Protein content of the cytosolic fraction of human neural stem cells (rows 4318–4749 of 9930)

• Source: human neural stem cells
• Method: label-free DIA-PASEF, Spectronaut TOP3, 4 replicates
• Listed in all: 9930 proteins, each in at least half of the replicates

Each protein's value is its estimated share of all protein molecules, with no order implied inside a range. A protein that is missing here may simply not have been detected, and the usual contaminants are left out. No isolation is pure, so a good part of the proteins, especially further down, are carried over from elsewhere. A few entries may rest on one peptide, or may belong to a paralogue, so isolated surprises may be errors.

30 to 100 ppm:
{"symbol": "ACAP2", "accession": "Q15057"}
{"symbol": "ACSF2", "accession": "Q96CM8"}
{"symbol": "ACSS3", "accession": "Q9H6R3"}
{"symbol": "ACTN2", "accession": "P35609"}
{"symbol": "ADGRL2", "accession": "O95490"}
{"symbol": "AK4", "accession": "P27144"}
{"symbol": "AKT1S1", "accession": "Q96B36"}
{"symbol": "AKT2", "accession": "P31751"}
{"symbol": "ALDH1A1", "accession": "P00352"}
{"symbol": "ALG8", "accession": "Q9BVK2"}
{"symbol": "ALKBH4", "accession": "Q9NXW9"}
{"symbol": "ANAPC4", "accession": "Q9UJX5"}
{"symbol": "AP4B1", "accession": "Q9Y6B7"}
{"symbol": "APH1B", "accession": "Q8WW43"}
{"symbol": "ARB2A", "accession": "Q8WUF8"}
{"symbol": "ARHGAP10", "accession": "A1A4S6"}
{"symbol": "ARHGEF16", "accession": "Q5VV41"}
{"symbol": "ARID2", "accession": "Q68CP9"}
{"symbol": "ARL15", "accession": "Q9NXU5"}
{"symbol": "ARL8A", "accession": "Q96BM9"}
{"symbol": "ARPIN", "accession": "Q7Z6K5"}
{"symbol": "ARRB1", "accession": "P49407"}
{"symbol": "ATG13", "accession": "O75143"}
{"symbol": "ATP11A", "accession": "P98196"}
{"symbol": "ATP2B2", "accession": "Q01814"}
{"symbol": "ATPAF2", "accession": "Q8N5M1"}
{"symbol": "ATXN7L3B", "accession": "Q96GX2"}
{"symbol": "AXL", "accession": "P30530"}
{"symbol": "B4GALT7", "accession": "Q9UBV7"}
{"symbol": "B4GAT1", "accession": "O43505"}
{"symbol": "BABAM2", "accession": "Q9NXR7"}
{"symbol": "BAG3", "accession": "O95817"}
{"symbol": "BBC3", "accession": "Q9BXH1"}
{"symbol": "BBS1", "accession": "Q8NFJ9"}
{"symbol": "BCAP29", "accession": "Q9UHQ4"}
{"symbol": "BCL2L1", "accession": "Q07817"}
{"symbol": "BOP1", "accession": "Q14137"}
{"symbol": "BRD1", "accession": "O95696"}
{"symbol": "BRD4", "accession": "O60885"}
{"symbol": "BST2", "accession": "Q10589"}
{"symbol": "C1D", "accession": "Q13901"}
{"symbol": "CACFD1", "accession": "Q9UGQ2"}
{"symbol": "CAMSAP3", "accession": "Q9P1Y5"}
{"symbol": "CAND2", "accession": "O75155"}
{"symbol": "CBX1", "accession": "P83916"}
{"symbol": "CCDC137", "accession": "Q6PK04"}
{"symbol": "CCDC59", "accession": "Q9P031"}
{"symbol": "CCNT2", "accession": "O60583"}
{"symbol": "CD46", "accession": "P15529"}
{"symbol": "CDC42EP4", "accession": "Q9H3Q1"}
{"symbol": "CDK12", "accession": "Q9NYV4"}
{"symbol": "CDK5RAP2", "accession": "Q96SN8"}
{"symbol": "CDKN2AIPNL", "accession": "Q96HQ2"}
{"symbol": "CELSR1", "accession": "Q9NYQ6"}
{"symbol": "CEP192", "accession": "Q8TEP8"}
{"symbol": "CEP44", "accession": "Q9C0F1"}
{"symbol": "CFAP36", "accession": "Q96G28"}
{"symbol": "CHAF1B", "accession": "Q13112"}
{"symbol": "CHAT", "accession": "P28329"}
{"symbol": "CHTF8", "accession": "P0CG13"}
{"symbol": "CIAO3", "accession": "Q9H6Q4"}
{"symbol": "CKS1B", "accession": "P61024"}
{"symbol": "CLIP1", "accession": "P30622"}
{"symbol": "CLPTM1L", "accession": "Q96KA5"}
{"symbol": "CMAS", "accession": "Q8NFW8"}
{"symbol": "CNNM3", "accession": "Q8NE01"}
{"symbol": "CNOT4", "accession": "O95628"}
{"symbol": "CNOT8", "accession": "Q9UFF9"}
{"symbol": "COL5A2", "accession": "P05997"}
{"symbol": "COMMD7", "accession": "Q86VX2"}
{"symbol": "CPSF4", "accession": "O95639"}
{"symbol": "CUL7", "accession": "Q14999"}
{"symbol": "CUSTOS", "accession": "Q96C57"}
{"symbol": "CYB5R1", "accession": "Q9UHQ9"}
{"symbol": "DAAM1", "accession": "Q9Y4D1"}
{"symbol": "DCAF12", "accession": "Q5T6F0"}
{"symbol": "DHRS11", "accession": "Q6UWP2"}
{"symbol": "DNAH3", "accession": "Q8TD57"}
{"symbol": "DNAJC1", "accession": "Q96KC8"}
{"symbol": "DNAL1", "accession": "Q4LDG9"}
{"symbol": "DNMT1", "accession": "P26358"}
{"symbol": "DPY19L3", "accession": "Q6ZPD9"}
{"symbol": "DTWD1", "accession": "Q8N5C7"}
{"symbol": "DYM", "accession": "Q7RTS9"}
{"symbol": "DYNC2I2", "accession": "Q96EX3"}
{"symbol": "EFNB3", "accession": "Q15768"}
{"symbol": "EHMT1", "accession": "Q9H9B1"}
{"symbol": "EIF1AD", "accession": "Q8N9N8"}
{"symbol": "EIF2D", "accession": "P41214"}
{"symbol": "EIF4ENIF1", "accession": "Q9NRA8"}
{"symbol": "ELAVL2", "accession": "Q12926"}
{"symbol": "EMC7", "accession": "Q9NPA0"}
{"symbol": "EP300", "accession": "Q09472"}
{"symbol": "EPDR1", "accession": "Q9UM22"}
{"symbol": "EPHB4", "accession": "P54760"}
{"symbol": "ERF", "accession": "P50548"}
{"symbol": "FAHD2B", "accession": "Q6P2I3"}
{"symbol": "FAM107B", "accession": "Q9H098"}
{"symbol": "FAM20B", "accession": "O75063"}
{"symbol": "FGF13", "accession": "Q92913"}
{"symbol": "FHL2", "accession": "Q14192"}
{"symbol": "FHOD1", "accession": "Q9Y613"}
{"symbol": "FTSJ1", "accession": "Q9UET6"}
{"symbol": "FUCA1", "accession": "P04066"}
{"symbol": "FUT11", "accession": "Q495W5"}
{"symbol": "GALE", "accession": "Q14376"}
{"symbol": "GATD1", "accession": "Q8NB37"}
{"symbol": "GCSH", "accession": "P23434"}
{"symbol": "GIGYF1", "accession": "O75420"}
{"symbol": "GLT8D1", "accession": "Q68CQ7"}
{"symbol": "GLTP", "accession": "Q9NZD2"}
{"symbol": "GNA12", "accession": "Q03113"}
{"symbol": "GNL3L", "accession": "Q9NVN8"}
{"symbol": "GOLGA7", "accession": "Q7Z5G4"}
{"symbol": "GOSR1", "accession": "O95249"}
{"symbol": "GOSR2", "accession": "O14653"}
{"symbol": "GPATCH4", "accession": "Q5T3I0"}
{"symbol": "GPATCH8", "accession": "Q9UKJ3"}
{"symbol": "GPN3", "accession": "Q9UHW5"}
{"symbol": "GPX7", "accession": "Q96SL4"}
{"symbol": "GREB1", "accession": "Q4ZG55"}
{"symbol": "GRPEL2", "accession": "Q8TAA5"}
{"symbol": "GSTM1", "accession": "P09488"}
{"symbol": "GTF2E2", "accession": "P29084"}
{"symbol": "GTPBP6", "accession": "O43824"}
{"symbol": "GULP1", "accession": "Q9UBP9"}
{"symbol": "HABP4", "accession": "Q5JVS0"}
{"symbol": "HAUS3", "accession": "Q68CZ6"}
{"symbol": "HEATR5B", "accession": "Q9P2D3"}
{"symbol": "HEXIM1", "accession": "O94992"}
{"symbol": "HMCES", "accession": "Q96FZ2"}
{"symbol": "HYCC1", "accession": "Q9BYI3"}
{"symbol": "IDH3G", "accession": "P51553"}
{"symbol": "IFT122", "accession": "Q9HBG6"}
{"symbol": "IFT57", "accession": "Q9NWB7"}
{"symbol": "IMPA2", "accession": "O14732"}
{"symbol": "IMPACT", "accession": "Q9P2X3"}
{"symbol": "INO80C", "accession": "Q6PI98"}
{"symbol": "INTS10", "accession": "Q9NVR2"}
{"symbol": "INTS12", "accession": "Q96CB8"}
{"symbol": "INTS3", "accession": "Q68E01"}
{"symbol": "IQCE", "accession": "Q6IPM2"}
{"symbol": "KHDC4", "accession": "Q7Z7F0"}
{"symbol": "KIF1A", "accession": "Q12756"}
{"symbol": "KIF20B", "accession": "Q96Q89"}
{"symbol": "KLC4", "accession": "Q9NSK0"}
{"symbol": "KMT2A", "accession": "Q03164"}
{"symbol": "KSR1", "accession": "Q8IVT5"}
{"symbol": "LGALS7", "accession": "P47929"}
{"symbol": "LRCH4", "accession": "O75427"}
{"symbol": "LSR", "accession": "Q86X29"}
{"symbol": "MAD2L1BP", "accession": "Q15013"}
{"symbol": "MAIP1", "accession": "Q8WWC4"}
{"symbol": "MAPK8", "accession": "P45983"}
{"symbol": "MCM10", "accession": "Q7L590"}
{"symbol": "MECR", "accession": "Q9BV79"}
{"symbol": "MED11", "accession": "Q9P086"}
{"symbol": "MED12", "accession": "Q93074"}
{"symbol": "MED8", "accession": "Q96G25"}
{"symbol": "MELK", "accession": "Q14680"}
{"symbol": "METTL9", "accession": "Q9H1A3"}
{"symbol": "MFN1", "accession": "Q8IWA4"}
{"symbol": "MICOS10", "accession": "Q5TGZ0"}
{"symbol": "MKRN2", "accession": "Q9H000"}
{"symbol": "MLLT11", "accession": "Q13015"}
{"symbol": "MPHOSPH10", "accession": "O00566"}
{"symbol": "MPRIP", "accession": "Q6WCQ1"}
{"symbol": "MRPL44", "accession": "Q9H9J2"}
{"symbol": "MRPS12", "accession": "O15235"}
{"symbol": "MRTFA", "accession": "Q969V6"}
{"symbol": "MTMR6", "accession": "Q9Y217"}
{"symbol": "MTMR9", "accession": "Q96QG7"}
{"symbol": "MYD88", "accession": "Q99836"}
{"symbol": "MYH13", "accession": "Q9UKX3"}
{"symbol": "MYO18A", "accession": "Q92614"}
{"symbol": "MYT1L", "accession": "Q9UL68"}
{"symbol": "NCAPD3", "accession": "P42695"}
{"symbol": "NCOA2", "accession": "Q15596"}
{"symbol": "NCOR2", "accession": "Q9Y618"}
{"symbol": "NDUFV2", "accession": "P19404"}
{"symbol": "NIBAN2", "accession": "Q96TA1"}
{"symbol": "NLRX1", "accession": "Q86UT6"}
{"symbol": "NOA1", "accession": "Q8NC60"}
{"symbol": "NOS2", "accession": "P35228"}
{"symbol": "NRM", "accession": "Q8IXM6"}
{"symbol": "NSMCE2", "accession": "Q96MF7"}
{"symbol": "NT5DC3", "accession": "Q86UY8"}
{"symbol": "NUDT16", "accession": "Q96DE0"}
{"symbol": "NUFIP1", "accession": "Q9UHK0"}
{"symbol": "NYNRIN", "accession": "Q9P2P1"}
{"symbol": "OBSL1", "accession": "O75147"}
{"symbol": "ORC3", "accession": "Q9UBD5"}
{"symbol": "OSBPL9", "accession": "Q96SU4"}
{"symbol": "OSCP1", "accession": "Q8WVF1"}
{"symbol": "OTUD7B", "accession": "Q6GQQ9"}
{"symbol": "P3H2", "accession": "Q8IVL5"}
{"symbol": "PAM", "accession": "P19021"}
{"symbol": "PAPOLG", "accession": "Q9BWT3"}
{"symbol": "PARD6B", "accession": "Q9BYG5"}
{"symbol": "PBX1", "accession": "P40424"}
{"symbol": "PCGF2", "accession": "P35227"}
{"symbol": "PDCD2L", "accession": "Q9BRP1"}
{"symbol": "PDF", "accession": "Q9HBH1"}
{"symbol": "PDRG1", "accession": "Q9NUG6"}
{"symbol": "PEX5", "accession": "P50542"}
{"symbol": "PHKB", "accession": "Q93100"}
{"symbol": "PKD2", "accession": "Q13563"}
{"symbol": "PLEKHA8", "accession": "Q96JA3"}
{"symbol": "PLS1", "accession": "Q14651"}
{"symbol": "PMFBP1", "accession": "Q8TBY8"}
{"symbol": "PNKP", "accession": "Q96T60"}
{"symbol": "PNMA1", "accession": "Q8ND90"}
{"symbol": "POFUT2", "accession": "Q9Y2G5"}
{"symbol": "POLR3D", "accession": "P05423"}
{"symbol": "PPM1H", "accession": "Q9ULR3"}
{"symbol": "PPM1L", "accession": "Q5SGD2"}
{"symbol": "PPP1R12C", "accession": "Q9BZL4"}
{"symbol": "PPP1R9B", "accession": "Q96SB3"}
{"symbol": "PPP4R3B", "accession": "Q5MIZ7"}
{"symbol": "PTGFRN", "accession": "Q9P2B2"}
{"symbol": "PUM2", "accession": "Q8TB72"}
{"symbol": "Q6ZSR9", "accession": "Q6ZSR9"}
{"symbol": "QPCTL", "accession": "Q9NXS2"}
{"symbol": "QSOX2", "accession": "Q6ZRP7"}
{"symbol": "RAB32", "accession": "Q13637"}
{"symbol": "RAB9A", "accession": "P51151"}
{"symbol": "RABGAP1L", "accession": "Q5R372"}
{"symbol": "RAC3", "accession": "P60763"}
{"symbol": "RANBP10", "accession": "Q6VN20"}
{"symbol": "RBPJ", "accession": "Q06330"}
{"symbol": "RELCH", "accession": "Q9P260"}
{"symbol": "RETREG2", "accession": "Q8NC44"}
{"symbol": "RFX3", "accession": "P48380"}
{"symbol": "RHPN1", "accession": "Q8TCX5"}
{"symbol": "RINT1", "accession": "Q6NUQ1"}
{"symbol": "RMC1", "accession": "Q96DM3"}
{"symbol": "RNF170", "accession": "Q96K19"}
{"symbol": "RNF181", "accession": "Q9P0P0"}
{"symbol": "RNF220", "accession": "Q5VTB9"}
{"symbol": "RPAP1", "accession": "Q9BWH6"}
{"symbol": "RPL7L1", "accession": "Q6DKI1"}
{"symbol": "RPP38", "accession": "P78345"}
{"symbol": "RRAS", "accession": "P10301"}
{"symbol": "SAP18", "accession": "O00422"}
{"symbol": "SCAI", "accession": "Q8N9R8"}
{"symbol": "SCAMP4", "accession": "Q969E2"}
{"symbol": "SCUBE3", "accession": "Q8IX30"}
{"symbol": "SESN3", "accession": "P58005"}
{"symbol": "SESTD1", "accession": "Q86VW0"}
{"symbol": "SETMAR", "accession": "Q53H47"}
{"symbol": "SETX", "accession": "Q7Z333"}
{"symbol": "SGF29", "accession": "Q96ES7"}
{"symbol": "SH3TC1", "accession": "Q8TE82"}
{"symbol": "SHISA2", "accession": "Q6UWI4"}
{"symbol": "SHOC2", "accession": "Q9UQ13"}
{"symbol": "SHROOM3", "accession": "Q8TF72"}
{"symbol": "SIK3", "accession": "Q9Y2K2"}
{"symbol": "SKA2", "accession": "Q8WVK7"}
{"symbol": "SLC25A15", "accession": "Q9Y619"}
{"symbol": "SLC30A7", "accession": "Q8NEW0"}
{"symbol": "SLC31A1", "accession": "O15431"}
{"symbol": "SLC33A1", "accession": "O00400"}
{"symbol": "SLC37A3", "accession": "Q8NCC5"}
{"symbol": "SLC44A4", "accession": "Q53GD3"}
{"symbol": "SMAD5", "accession": "Q99717"}
{"symbol": "SMARCD1", "accession": "Q96GM5"}
{"symbol": "SMC5", "accession": "Q8IY18"}
{"symbol": "SMDT1", "accession": "Q9H4I9"}
{"symbol": "SMIM12", "accession": "Q96EX1"}
{"symbol": "SMYD5", "accession": "Q6GMV2"}
{"symbol": "SNRNP27", "accession": "Q8WVK2"}
{"symbol": "SNX10", "accession": "Q9Y5X0"}
{"symbol": "SNX17", "accession": "Q15036"}
{"symbol": "SPATS2", "accession": "Q86XZ4"}
{"symbol": "SPOUT1", "accession": "Q5T280"}
{"symbol": "STARD4", "accession": "Q96DR4"}
{"symbol": "STARD7", "accession": "Q9NQZ5"}
{"symbol": "STK33", "accession": "Q9BYT3"}
{"symbol": "STK4", "accession": "Q13043"}
{"symbol": "STON2", "accession": "Q8WXE9"}
{"symbol": "STX16", "accession": "O14662"}
{"symbol": "STX6", "accession": "O43752"}
{"symbol": "STXBP2", "accession": "Q15833"}
{"symbol": "STXBP6", "accession": "Q8NFX7"}
{"symbol": "SUCO", "accession": "Q9UBS9"}
{"symbol": "SUDS3", "accession": "Q9H7L9"}
{"symbol": "SYNGR3", "accession": "O43761"}
{"symbol": "SYT1", "accession": "P21579"}
{"symbol": "TAB2", "accession": "Q9NYJ8"}
{"symbol": "TAF4", "accession": "O00268"}
{"symbol": "TAGLN3", "accession": "Q9UI15"}
{"symbol": "TAX1BP3", "accession": "O14907"}
{"symbol": "TBC1D17", "accession": "Q9HA65"}
{"symbol": "TBCEL", "accession": "Q5QJ74"}
{"symbol": "TBP", "accession": "P20226"}
{"symbol": "TFCP2", "accession": "Q12800"}
{"symbol": "TGS1", "accession": "Q96RS0"}
{"symbol": "THAP11", "accession": "Q96EK4"}
{"symbol": "THBS1", "accession": "P07996"}
{"symbol": "TLE1", "accession": "Q04724"}
{"symbol": "TM7SF2", "accession": "O76062"}
{"symbol": "TMEM160", "accession": "Q9NX00"}
{"symbol": "TMEM161A", "accession": "Q9NX61"}
{"symbol": "TMEM254", "accession": "Q8TBM7"}
{"symbol": "TMEM263", "accession": "Q8WUH6"}
{"symbol": "TMEM38B", "accession": "Q9NVV0"}
{"symbol": "TMEM68", "accession": "Q96MH6"}
{"symbol": "TNPO2", "accession": "O14787"}
{"symbol": "TNRC6B", "accession": "Q9UPQ9"}
{"symbol": "TOE1", "accession": "Q96GM8"}
{"symbol": "TOM1L1", "accession": "O75674"}
{"symbol": "TOX4", "accession": "O94842"}
{"symbol": "TRAFD1", "accession": "O14545"}
{"symbol": "TRAPPC12", "accession": "Q8WVT3"}
{"symbol": "TRAPPC5", "accession": "Q8IUR0"}
{"symbol": "TRMT11", "accession": "Q7Z4G4"}
{"symbol": "TSPAN13", "accession": "O95857"}
{"symbol": "TSPAN14", "accession": "Q8NG11"}
{"symbol": "TSPAN18", "accession": "Q96SJ8"}
{"symbol": "TSPAN31", "accession": "Q12999"}
{"symbol": "TTC9C", "accession": "Q8N5M4"}
{"symbol": "TXNDC9", "accession": "O14530"}
{"symbol": "UBAC1", "accession": "Q9BSL1"}
{"symbol": "UBE2G2", "accession": "P60604"}
{"symbol": "UBXN6", "accession": "Q9BZV1"}
{"symbol": "UGCG", "accession": "Q16739"}
{"symbol": "URB1", "accession": "O60287"}
{"symbol": "URB2", "accession": "Q14146"}
{"symbol": "VARS2", "accession": "Q5ST30"}
{"symbol": "VPS26C", "accession": "O14972"}
{"symbol": "VPS53", "accession": "Q5VIR6"}
{"symbol": "VRK3", "accession": "Q8IV63"}
{"symbol": "VTI1A", "accession": "Q96AJ9"}
{"symbol": "WARS2", "accession": "Q9UGM6"}
{"symbol": "WBP2", "accession": "Q969T9"}
{"symbol": "WDR41", "accession": "Q9HAD4"}
{"symbol": "YRDC", "accession": "Q86U90"}
{"symbol": "ZC2HC1A", "accession": "Q96GY0"}
{"symbol": "ZC3H11A", "accession": "O75152"}
{"symbol": "ZC3H7A", "accession": "Q8IWR0"}
{"symbol": "ZDHHC17", "accession": "Q8IUH5"}
{"symbol": "ZFC3H1", "accession": "O60293"}
{"symbol": "ZFP14", "accession": "Q9HCL3"}
{"symbol": "ZFP91", "accession": "Q96JP5"}
{"symbol": "ZFYVE16", "accession": "Q7Z3T8"}
{"symbol": "ZFYVE19", "accession": "Q96K21"}
{"symbol": "ZNF423", "accession": "Q2M1K9"}
{"symbol": "ZNF436", "accession": "Q9C0F3"}
{"symbol": "ZNF501", "accession": "Q96CX3"}
{"symbol": "ZNF579", "accession": "Q8NAF0"}
{"symbol": "ZNF608", "accession": "Q9ULD9"}
{"symbol": "ZNF618", "accession": "Q5T7W0"}
{"symbol": "ZSCAN23", "accession": "Q3MJ62"}
{"symbol": "ZWILCH", "accession": "Q9H900"}

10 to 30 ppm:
{"gene": "ACAD10", "protein_id": "Q6JQN1"}
{"gene": "AGPAT5", "protein_id": "Q9NUQ2"}
{"gene": "ATL3", "protein_id": "Q6DD88"}
{"gene": "ATP5PF", "protein_id": "P18859"}
{"gene": "AUP1", "protein_id": "Q9Y679"}
{"gene": "AURKA", "protein_id": "O14965"}
{"gene": "BANF1", "protein_id": "O75531"}
{"gene": "BCL9L", "protein_id": "Q86UU0"}
{"gene": "CCDC88C", "protein_id": "Q9P219"}
{"gene": "CDCA8", "protein_id": "Q53HL2"}
{"gene": "CEP55", "protein_id": "Q53EZ4"}
{"gene": "CRELD2", "protein_id": "Q6UXH1"}
{"gene": "CTNNAL1", "protein_id": "Q9UBT7"}
{"gene": "CYSTM1", "protein_id": "Q9H1C7"}
{"gene": "DCBLD2", "protein_id": "Q96PD2"}
{"gene": "DESI1", "protein_id": "Q6ICB0"}
{"gene": "DIPK2A", "protein_id": "Q8NDZ4"}
{"gene": "DPP9", "protein_id": "Q86TI2"}
{"gene": "EFHC1", "protein_id": "Q5JVL4"}
{"gene": "ERCC4", "protein_id": "Q92889"}
{"gene": "FASTKD1", "protein_id": "Q53R41"}
{"gene": "FASTKD5", "protein_id": "Q7L8L6"}
{"gene": "FBXO21", "protein_id": "O94952"}
{"gene": "FILIP1", "protein_id": "Q7Z7B0"}
{"gene": "FTL", "protein_id": "P02792"}
{"gene": "GMEB2", "protein_id": "Q9UKD1"}
{"gene": "GRK2", "protein_id": "P25098"}
{"gene": "HAUS7", "protein_id": "Q99871"}
{"gene": "HDAC3", "protein_id": "O15379"}
{"gene": "HGSNAT", "protein_id": "Q68CP4"}
{"gene": "IAH1", "protein_id": "Q2TAA2"}
{"gene": "KAT8", "protein_id": "Q9H7Z6"}
{"gene": "KEAP1", "protein_id": "Q14145"}
{"gene": "KIAA0319L", "protein_id": "Q8IZA0"}
{"gene": "LGALS3BP", "protein_id": "Q08380"}
{"gene": "LYRM4", "protein_id": "Q9HD34"}
{"gene": "MAD2L2", "protein_id": "Q9UI95"}
{"gene": "MAN1B1", "protein_id": "Q9UKM7"}
{"gene": "MAP1LC3A", "protein_id": "Q9H492"}
{"gene": "MAP4K5", "protein_id": "Q9Y4K4"}
{"gene": "MARS2", "protein_id": "Q96GW9"}
{"gene": "MCL1", "protein_id": "Q07820"}
{"gene": "METTL21A", "protein_id": "Q8WXB1"}
{"gene": "MID1", "protein_id": "O15344"}
{"gene": "MIEF1", "protein_id": "L0R8F8"}
{"gene": "MLST8", "protein_id": "Q9BVC4"}
{"gene": "MPHOSPH6", "protein_id": "Q99547"}
{"gene": "MRPL55", "protein_id": "Q7Z7F7"}
{"gene": "NOL8", "protein_id": "Q76FK4"}
{"gene": "NUDT2", "protein_id": "P50583"}
{"gene": "PAXX", "protein_id": "Q9BUH6"}
{"gene": "PLA2G15", "protein_id": "Q8NCC3"}
{"gene": "PRKD3", "protein_id": "O94806"}
{"gene": "PXN", "protein_id": "P49023"}
{"gene": "RAB28", "protein_id": "P51157"}
{"gene": "RAB5IF", "protein_id": "Q9BUV8"}
{"gene": "RASSF8", "protein_id": "Q8NHQ8"}
{"gene": "REM2", "protein_id": "Q8IYK8"}
{"gene": "RIPK1", "protein_id": "Q13546"}
{"gene": "RPP25L", "protein_id": "Q8N5L8"}
{"gene": "SEPTIN5", "protein_id": "Q99719"}
{"gene": "SFRP1", "protein_id": "Q8N474"}
{"gene": "SH3BGRL3", "protein_id": "Q9H299"}
{"gene": "SHROOM2", "protein_id": "Q13796"}
{"gene": "SIRT3", "protein_id": "Q9NTG7"}
{"gene": "SLC35B4", "protein_id": "Q969S0"}
{"gene": "SORBS3", "protein_id": "O60504"}
{"gene": "SP9", "protein_id": "P0CG40"}
{"gene": "SUZ12", "protein_id": "Q15022"}
{"gene": "TAF2", "protein_id": "Q6P1X5"}
{"gene": "TDRD3", "protein_id": "Q9H7E2"}
{"gene": "TMEM230", "protein_id": "Q96A57"}
{"gene": "TMEM232", "protein_id": "C9JQI7"}
{"gene": "TP53BP2", "protein_id": "Q13625"}
{"gene": "TSC22D1", "protein_id": "Q15714"}
{"gene": "UPF2", "protein_id": "Q9HAU5"}
{"gene": "ZC4H2", "protein_id": "Q9NQZ6"}
{"gene": "ZCRB1", "protein_id": "Q8TBF4"}